== Leaf proteome of rice (Oryza sativa) hd1-1 mutant versus wild type under short days ==

HEADING DATE 1 (Hd1) is a CONSTANS-like zinc-finger transcription factor that promotes flowering in rice under short days. Leaves were compared at dawn between the hd1-1 null mutant, which carries a Tos17 retrotransposon insertion in the first exon, and wild-type Nipponbare. Plants were grown 30 days under long days (16 h light) and then 15 days under short days (10 h light).

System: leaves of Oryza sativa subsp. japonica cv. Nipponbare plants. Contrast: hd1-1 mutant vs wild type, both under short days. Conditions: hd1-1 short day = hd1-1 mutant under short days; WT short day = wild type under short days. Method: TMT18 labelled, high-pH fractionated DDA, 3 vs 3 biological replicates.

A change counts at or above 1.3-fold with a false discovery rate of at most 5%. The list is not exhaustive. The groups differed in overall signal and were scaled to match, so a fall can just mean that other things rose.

Of 6177 proteins tested, 1 was higher and none lower in “hd1-1 short day” than in “WT short day”.

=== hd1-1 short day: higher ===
symbol,protein name,fold change,consistent replicates
Os07g0241500,Os07g0241500 protein,2.5x,3/3

Under short days, one protein passes the test, Os07g0241500, an uncharacterized protein, which is higher in hd1-1. It is also raised in the mutant under long days. Because hd1-1 is a single insertion allele derived through tissue culture, background differences cannot be fully excluded.